Title: K05C4.2 (Protein jagunal homolog), Caenorhabditis elegans [Q9XUU9]

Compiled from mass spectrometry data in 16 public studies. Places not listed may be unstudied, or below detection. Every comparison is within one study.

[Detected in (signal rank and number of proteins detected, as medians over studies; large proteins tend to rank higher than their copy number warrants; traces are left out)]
gravid adult: #650 of 3400 (1 study)
whole body: #1200 of 5100 (5 studies, 560 to 1500)
larva: #1100 of 3300 (1 study)
whole animal: #1700 of 5500 (2 studies, 1300 to 2000)
young adult: #1700 of 5400 (1 study)
whole organism: #1700 of 5100 (3 studies, 540 to 2400)
intestine: #1100 of 2100 (1 study)
L4 larva: #2100 of 6000 (1 study)
dauer larva: #1600 of 3100 (1 study)

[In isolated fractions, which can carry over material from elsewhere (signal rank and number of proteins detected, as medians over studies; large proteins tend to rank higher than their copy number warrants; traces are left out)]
L4 larva, mitochondria: #1100 of 5900 (1 study)

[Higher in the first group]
whole daf-2(e1370) mutant Caenorhabditis elegans larvae; L3 larvae (exiting dauer) vs dauer larvae: 3.1× (n=3)
whole adult Caenorhabditis elegans worms fed E. coli HT115; ncl-1 RNAi vs control RNAi at adult day 6: 1.5× (n=5)

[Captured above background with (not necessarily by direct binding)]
streptavidin pull-downs of biotinylated proteins from whole L4/young adult Caenorhabditis elegans MP3 strain; SUTU-7::TurboID pull-down in maco-1 mutant vs SEC-61.B TurboID control: 2.9× (n=3)

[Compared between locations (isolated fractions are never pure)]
Caenorhabditis elegans; gonad vs intestine, single-worm tissue: 9.3× lower (n=6)
Caenorhabditis elegans; gonad vs intestine, tissue pooled from five worms: 6.5× lower (n=4)
Caenorhabditis elegans; gonad vs intestine: 5.2× lower (n=3)